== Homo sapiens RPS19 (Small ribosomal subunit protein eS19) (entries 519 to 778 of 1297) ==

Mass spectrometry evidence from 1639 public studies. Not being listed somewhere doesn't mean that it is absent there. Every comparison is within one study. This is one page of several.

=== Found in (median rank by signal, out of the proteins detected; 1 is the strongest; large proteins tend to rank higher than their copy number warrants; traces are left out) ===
  stem cell-derived cerebral organoids — no. 390 of 5600 (1 study)
  endometrial stromal cells — no. 190 of 1300 (1 study)
  AsPC-1 cells — no. 330 of 4000 (3 studies, 300 to 580)
  Hs 766T cells — no. 260 of 2400 (2 studies, 210 to 310)
  HPAC cells — no. 250 of 2200 (2 studies, 240 to 260)
  C1R cells — no. 250 of 2200 (1 study)
  naive B cells — no. 300 of 3300 (2 studies, 250 to 360)
  colon organoids — no. 310 of 3300 (3 studies, 270 to 640)
  CD8+ T cells — no. 260 of 2400 (4 studies, 130 to 300)
  amniotic fluid cells — no. 280 of 2700 (1 study)
  AML blasts — no. 380 of 5000 (1 study)
  cerebral organoids — no. 390 of 5400 (9 studies, middle half 290 to 660)
  peripheral blood leukemia cells — no. 400 of 5600 (3 studies, 300 to 580)
  MCF7 and T47D cells — no. 460 of 7400 (1 study)
  HK-2 cells (Homo sapiens with Severe acute respiratory syndrome coronavirus 2) — no. 350 of 4300 (1 study)
  testicular peritubular cells — no. 270 of 2600 (2 studies, 220 to 330)
  HFFF-TERT fibroblasts (Homo sapiens with human cytomegalovirus) — no. 410 of 5800 (1 study)
  ALL-SIL cells — no. 310 of 3300 (1 study)
  BPH1 cells — no. 220 of 1600 (1 study)
  fibroblasts (Homo sapiens with Murine respirovirus) — no. 470 of 7300 (1 study)
  HFE145 cells — no. 270 of 2400 (1 study)
  MCF7-TR cells — no. 200 of 1300 (1 study)
  osteoblasts — no. 460 of 7100 (1 study)
  frontal lobe — no. 300 of 3000 (1 study)
  thyroid gland — no. 350 of 4000 (3 studies, 140 to 420)
  NCI-H1975 cells — no. 410 of 5500 (2 studies, 64 to 760)
  patient-derived glioblastoma cells — no. 350 of 4100 (1 study)
  COR-L24 cells — no. 510 of 8500 (1 study)
  WPMY-1 cells — no. 310 of 3100 (1 study)
  GP2d cells — no. 440 of 6200 (1 study)
  Capan-2 cells — no. 280 of 2400 (3 studies, 200 to 290)
  cardiac organoids — no. 410 of 5200 (2 studies, 380 to 430)
  kidney tubules — no. 400 of 5000 (1 study)
  limbal epithelial stem cells — no. 360 of 4100 (1 study)
  OMM2.3 cells — no. 330 of 3300 (1 study)
  Huh-7 Lunet cells — no. 300 of 2700 (1 study)
  monocytes — no. 310 of 2900 (4 studies, 240 to 750)
  iPSC-derived neuronal cells — no. 500 of 7600 (1 study)
  intrahepatic cholangiocarcinoma cell lines — no. 300 of 2700 (1 study)
  LOUCY cells — no. 350 of 3600 (1 study)
  kidney stone — no. 120 of 400 (1 study)
  circulating osteoprogenitor cells — no. 310 of 2900 (1 study)
  stem cell-derived cardiomyocyte aggregates — no. 360 of 4000 (1 study)
  HFFF-TERT fibroblasts (Homo sapiens with Vaccinia virus) — no. 480 of 6900 (2 studies, 220 to 750)
  gingival crevicular fluid (Homo sapiens with microbial community) — no. 290 of 2500 (1 study)
  skin dermal-epidermal junction — no. 180 of 920 (1 study)
  LGG275 astrocytoma cells — no. 430 of 5300 (1 study)
  Purkinje cells — no. 340 of 3400 (1 study)
  tonsil — no. 360 of 3600 (2 studies, 320 to 390)
  KARPAS-45 cells — no. 350 of 3400 (1 study)
  A673 cells — no. 460 of 5900 (2 studies, 240 to 680)
  meibomian gland carcinoma cells — no. 370 of 3800 (1 study)
  embryoid bodies — no. 510 of 7200 (1 study)
  glioblastoma tumor — no. 340 of 3100 (1 study)
  gingival fibroblasts (Homo sapiens with Human alphaherpesvirus 1) — no. 440 of 5200 (1 study)
  SNU-475 cells — no. 190 of 1000 (1 study)
  ventricular zone — no. 310 of 2600 (1 study)
  SCC-25 cells — no. 350 of 3300 (1 study)
  NALM-6 cells — no. 550 of 8100 (1 study)
  endometrium — no. 380 of 4000 (1 study)
  CHME3 cells — no. 380 of 3800 (1 study)
  honeycomb cyst airway — no. 370 of 3500 (1 study)
  cultured breast cell line — no. 520 of 6900 (1 study)
  A-498 cells — no. 460 of 5300 (2 studies, 270 to 640)
  MRC-5 cells — no. 380 of 3500 (3 studies, 58 to 430)
  memory T cells — no. 470 of 5500 (1 study)
  C-33 A cells — no. 240 of 1400 (1 study)
  epidermal keratinocytes — no. 350 of 2900 (3 studies, 200 to 1100)
  pancreatic stellate cells — no. 330 of 2600 (2 studies, 94 to 560)
  cytotrophoblast progenitor cells — no. 350 of 2900 (1 study)
  NUGC-4 cells — no. 310 of 2300 (1 study)
  trophoblast stem cells — no. 470 of 5200 (2 studies, 200 to 740)
  germinal vesicle oocytes — no. 500 of 6000 (1 study)
  CFPAC-1 cells — no. 300 of 2200 (2 studies, 250 to 350)
  fibroblastic foci — no. 290 of 2000 (2 studies, 170 to 410)
  HFFF-TERT fibroblasts — no. 540 of 6900 (2 studies, 260 to 820)
  peripheral blood leukocytes — no. 420 of 4100 (1 study)
  Huh7 cells (Homo sapiens with Poliovirus) — no. 280 of 1800 (1 study)
  HEK293T cells (Homo sapiens with Human immunodeficiency virus 2) — no. 190 of 820 (1 study)
  KMS-34 cells — no. 450 of 4700 (1 study)
  DKFZ-BT66 cells — no. 500 of 5700 (1 study)
  monocyte-derived macrophages — no. 470 of 5000 (8 studies, middle half 370 to 570)
  OCI-Ly1 cells — no. 590 of 7900 (1 study)
  air-liquid interface bronchial epithelial cultures (Homo sapiens with Rhinovirus C) — no. 290 of 1900 (1 study)
  3D bone model — no. 380 of 3300 (1 study)
  B cells — no. 360 of 2900 (3 studies, 230 to 2200)
  SiHa cells (Homo sapiens with Human papillomavirus type 16) — no. 420 of 3900 (1 study)
  glioblastoma — no. 390 of 3400 (8 studies, middle half 330 to 480)
  alveolar type 2 epithelial cells — no. 340 of 2600 (1 study)
  intervertebral disc — no. 250 of 1400 (1 study)
  lateral ganglionic eminence — no. 190 of 770 (1 study)
  intervertebral disc (Homo sapiens with Mycobacterium tuberculosis) — no. 250 of 1400 (1 study)
  thoracic aorta — no. 560 of 6800 (1 study)
  BT12 cells — no. 330 of 2400 (1 study)
  liver spheroids — no. 410 of 3700 (2 studies, 370 to 450)
  HSC-6 cells — no. 380 of 3200 (1 study)
  proximal tubular epithelial cells — no. 540 of 6400 (1 study)
  MDA-MB-231-LM2 cells — no. 510 of 5600 (1 study)
  epidermis — no. 290 of 1900 (5 studies, 230 to 990)
  choroid plexus organoids — no. 540 of 6300 (1 study)
  NLF cells — no. 410 of 3600 (1 study)
  bladder cancer cell lines — no. 480 of 4900 (1 study)
  PC-3 and PC-3M cells — no. 350 of 2600 (1 study)
  tumor-associated macrophages — no. 470 of 4700 (2 studies, 300 to 640)
  cortical plate — no. 350 of 2600 (1 study)
  RD cells (Homo sapiens with Enterovirus A71) — no. 350 of 2600 (1 study)
  PeTa cells — no. 420 of 3700 (1 study)
  OV81.2 cells — no. 590 of 7200 (1 study)
  MEL202 R625G-DEG cells — no. 620 of 7900 (1 study)
  medulla-derived Silk-Ovarioids — no. 170 of 580 (1 study)
  iPSC-derived neural stem cells — no. 270 of 1500 (1 study)
  nasal mucosa — no. 350 of 2400 (2 studies)
  iPSC-derived cardioids — no. 480 of 4600 (1 study)
  glioblastoma stem cells — no. 390 of 2900 (2 studies, 210 to 560)
  TT cells — no. 640 of 8100 (1 study)
  GAMG cells — no. 600 of 7000 (2 studies, 360 to 840)
  placental villi (Homo sapiens with Zika virus) — no. 410 of 3200 (1 study)
  medial ganglionic eminence — no. 200 of 760 (1 study)
  iPSC-derived neural cells — no. 650 of 8300 (1 study)
  placenta barrier model — no. 600 of 7000 (1 study)
  A549-hACE2 cells — no. 590 of 6700 (1 study)
  HepaRG cells — no. 340 of 2200 (3 studies, 300 to 390)
  A549-hACE2 cells (Homo sapiens with Severe acute respiratory syndrome coronavirus 2) — no. 590 of 6700 (1 study)
  LM2 cells — no. 620 of 7400 (1 study)
  NBL-S cells — no. 450 of 3900 (1 study)
  skull bone marrow — no. 480 of 4300 (1 study)
  BxPC-3 cells — no. 390 of 2800 (4 studies, 220 to 510)
  Huh7 cells (Homo sapiens with Dengue virus) — no. 320 of 1800 (1 study)
  terminal ileum — no. 290 of 1500 (1 study)
  reticulocytes — no. 250 of 1200 (1 study)
  craniopharyngioma — no. 450 of 3600 (1 study)
  brown adipocytes — no. 410 of 3100 (1 study)
  differentiated neural progenitor cells — no. 580 of 5900 (1 study)
  Huh1 cells — no. 570 of 5900 (2 studies, 120 to 1000)
  MKN cells — no. 350 of 2200 (1 study)
  primary hepatocytes — no. 530 of 4900 (3 studies, 390 to 590)
  pancreatic stroma — no. 340 of 2000 (1 study)
  chronic lymphocytic leukemia cells — no. 470 of 3800 (3 studies, 280 to 830)
  breast lobules — no. 230 of 900 (1 study)
  NCI-H292 cells — no. 350 of 2000 (1 study)
  cortical neurons — no. 360 of 2200 (1 study)
  bone marrow stromal cells — no. 410 of 2800 (2 studies, 180 to 640)
  pluripotent stem cell-derived neurons — no. 500 of 4100 (1 study)
  placental villi — no. 440 of 3200 (1 study)
  LN-229 cells — no. 350 of 2000 (2 studies, 250 to 450)
  menstrual blood-derived mesenchymal stem cells — no. 280 of 1300 (1 study)
  low-density neutrophils — no. 460 of 3200 (1 study)
  peripheral blood mononuclear cells — no. 620 of 5900 (5 studies, 340 to 1000)
  differentiated neurons — no. 460 of 3200 (1 study)
  mature monocyte-derived dendritic cells — no. 500 of 3800 (1 study)
  PANC-1 and stellate cell co-culture — no. 380 of 2200 (1 study)
  OV231 cells — no. 700 of 7200 (1 study)
  mammary epithelial and breast cancer cell lines — no. 540 of 4300 (1 study)
  ovarian clear cell carcinoma cells — no. 650 of 6100 (1 study)
  patient-derived tumoroids — no. 680 of 6600 (1 study)
  hepatocytes — no. 500 of 3500 (7 studies, 300 to 880)
  pancreatic tumor — no. 600 of 5100 (4 studies, 120 to 680)
  liver — no. 580 of 4700 (21 studies, middle half 370 to 760)
  SW1990 cells — no. 710 of 7000 (1 study)
  lung — no. 470 of 3100 (11 studies, middle half 260 to 550)
  gingiva — no. 320 of 1400 (1 study)
  tumor interstitial fluid — no. 410 of 2200 (1 study)
  VM-Cub-1 cells — no. 420 of 2400 (1 study)
  TEX cells — no. 710 of 6800 (1 study)
  Caki-2 cells — no. 400 of 2100 (2 studies, 270 to 530)
  UPMM3 cells — no. 500 of 3200 (1 study)
  RERF-LC-KJ cells — no. 500 of 3300 (1 study)
  mature monocyte-derived dendritic cells (Homo sapiens with human herpesvirus 1) — no. 540 of 3800 (1 study)
  endothelial cells — no. 450 of 2700 (2 studies, 190 to 720)
  iPSC-derived neural stem cells (Homo sapiens with Zika virus) — no. 340 of 1500 (1 study)
  prostate — no. 450 of 2500 (4 studies, 230 to 640)
  metastatic pancreatic ductal adenocarcinoma tumor — no. 750 of 7000 (1 study)
  coronary artery — no. 270 of 880 (1 study)
  iPSC-derived neural stem cells (Homo sapiens with Dengue virus) — no. 350 of 1500 (1 study)
  bone marrow-derived mesenchymal stromal cells — no. 230 of 650 (1 study)
  glomeruli — no. 560 of 3800 (2 studies, 470 to 650)
  aortic valve — no. 560 of 3800 (1 study)
  NUGC cells — no. 430 of 2200 (1 study)
  monocyte-derived dendritic cells — no. 420 of 2100 (1 study)
  hippocampal graft (Homo sapiens with Mus musculus) — no. 800 of 7600 (1 study)
  endometrial organoids — no. 300 of 1100 (1 study)
  intestinal organoid monolayers (Homo sapiens with microbial community) — no. 740 of 6300 (1 study)
  dorsal subventricular zone — no. 260 of 770 (1 study)
  monocyte-derived mature dendritic cells — no. 580 of 3900 (1 study)
  NP/inner annulus fibrosus — no. 290 of 990 (1 study)
  RT-112 cells — no. 470 of 2600 (2 studies, 400 to 550)
  uterine fluid — no. 460 of 2400 (1 study)
  striatum — no. 270 of 840 (1 study)
  786-O cells — no. 380 of 1600 (3 studies, 240 to 380)
  WM989-A6-G3 cells — no. 160 of 280 (1 study)
  ileum — no. 560 of 3500 (1 study)
  myocardium — no. 500 of 2800 (1 study)
  neural stem cell spheroids — no. 490 of 2600 (1 study)
  chorionic villi — no. 370 of 1500 (1 study)
  epithelium overlying fibroblastic foci — no. 480 of 2500 (1 study)
  hair shaft — no. 200 of 440 (1 study)
  colon submucosa/wall — no. 530 of 3000 (1 study)
  cardiac microtissue — no. 570 of 3300 (1 study)
  small airway — no. 510 of 2600 (1 study)
  BJ fibroblasts — no. 500 of 2500 (1 study)
  451Lu cells — no. 630 of 4000 (1 study)
  urinary bladder — no. 560 of 3100 (2 studies, 500 to 620)
  maternal-fetal contact region — no. 350 of 1200 (1 study)
  brain — no. 690 of 4700 (5 studies, 480 to 2100)
  naive pluripotent stem cells — no. 670 of 4300 (1 study)
  infrarenal aorta — no. 490 of 2300 (1 study)
  HCA2 fibroblasts — no. 450 of 2000 (1 study)
  HEK293T cells (Homo sapiens with Human immunodeficiency virus 1) — no. 290 of 800 (1 study)
  cerebellar white matter — no. 310 of 890 (1 study)
  dentate gyrus — no. 730 of 4900 (1 study)
  heart left ventricle — no. 680 of 4300 (4 studies, 400 to 1300)
  embryo — no. 360 of 1200 (1 study)
  anterior lens capsule — no. 770 of 5500 (1 study)
  adrenal gland — no. 840 of 6300 (3 studies, 390 to 860)
  seminal vesicle — no. 450 of 1800 (1 study)
  monocyte-derived mature dendritic cells (Homo sapiens with Human alphaherpesvirus 1) — no. 660 of 3900 (1 study)
  cortical organoids — no. 740 of 4800 (5 studies, 290 to 1000)
  transplanted colon organoids — no. 730 of 4700 (1 study)
  NCI-H838 cells — no. 600 of 3100 (1 study)
  CA1 region of hippocampus — no. 780 of 5300 (1 study)
  entorhinal cortex — no. 750 of 4800 (1 study)
  meningioma — no. 500 of 2100 (1 study)
  lymph node — no. 480 of 2000 (1 study)
  mature monocyte-derived dendritic cells (Homo sapiens with human herpesvirus 2) — no. 670 of 3800 (1 study)
  umbilical cord blood — no. 500 of 2200 (1 study)
  2-cell embryo — no. 850 of 6100 (1 study)
  midbrain organoids — no. 730 of 4400 (2 studies, 360 to 1100)
  Panc 10.05 cells — no. 820 of 5500 (1 study)
  iPS cells — no. 650 of 3400 (5 studies, 150 to 880)
  SiHa cells — no. 420 of 1400 (1 study)
  colon mucosa — no. 690 of 3700 (4 studies, 400 to 1300)
  tear fluid — no. 620 of 3000 (5 studies, 370 to 1200)
  UPMD2 cells — no. 640 of 3200 (1 study)
  pancreatic tumor epithelium — no. 640 of 3200 (1 study)
  ovary — no. 680 of 3600 (2 studies, 650 to 710)
  left atrium — no. 830 of 5300 (1 study)
  high-grade glioma — no. 670 of 3500 (2 studies, 470 to 880)
  testis — no. 720 of 3900 (2 studies, 700 to 740)
  left ventricle — no. 820 of 5000 (5 studies, 630 to 1100)
  intestinal organoids — no. 400 of 1200 (2 studies, 160 to 640)
  kidney — no. 650 of 3100 (8 studies, middle half 440 to 900)
  temporal cortex — no. 860 of 5300 (1 study)
  prostate tumor xenograft — no. 460 of 1500 (1 study)
  hepatocyte spheroids — no. 670 of 3200 (3 studies, 500 to 790)
  inner annulus fibrosus — no. 370 of 970 (1 study)
  paraganglioma — no. 700 of 3500 (1 study)
  glomerulus — no. 480 of 1600 (6 studies, 270 to 790)
  vertebra bone marrow — no. 880 of 5400 (1 study)
  tubulointerstitium — no. 430 of 1300 (1 study)
  perirhinal cortex — no. 840 of 4900 (1 study)
  iPSC-derived cortical neurons — no. 890 of 5500 (2 studies, 270 to 1500)
  monocyte-derived mature dendritic cells (Homo sapiens with Human alphaherpesvirus 2) — no. 750 of 3900 (1 study)
  interventricular septum — no. 890 of 5400 (1 study)
  pancreatic cancer cell lines — no. 720 of 3500 (1 study)
  cervical squamous cell carcinoma cells — no. 980 of 6300 (1 study)
  UPMM2 cells — no. 680 of 3000 (1 study)
  skin — no. 550 of 2000 (15 studies, middle half 300 to 740)
  mitral valve — no. 680 of 3000 (1 study)
  HCCLM3 cells — no. 950 of 5800 (1 study)
  gastric tumor tissue immune cells — no. 510 of 1600 (1 study)